Rab interacting lysosomal protein (Rilp) in Rattus norvegicus [D3ZGA5]

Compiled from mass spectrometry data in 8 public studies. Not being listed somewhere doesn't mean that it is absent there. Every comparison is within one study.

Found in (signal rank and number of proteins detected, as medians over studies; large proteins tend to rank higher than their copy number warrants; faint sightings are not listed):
heart  rank 2400 of 5500 (4 studies, 2100 to 2800)
left ventricle  rank 2600 of 5400 (1 study)
heart left ventricle  rank 2200 of 3600 (2 studies, 1900 to 2500)
right ventricle  rank 2800 of 5300 (1 study)
left atrium  rank 3200 of 5600 (1 study)
right atrium  rank 3300 of 5700 (1 study)

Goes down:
Tbx18 transduction vs GFP transduction — neonatal rat ventricular myocytes in culture — 1.5× (n=5)

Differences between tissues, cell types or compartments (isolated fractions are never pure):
left atrium vs left ventricle — heart tissue of rats — 1.7× lower (n=3)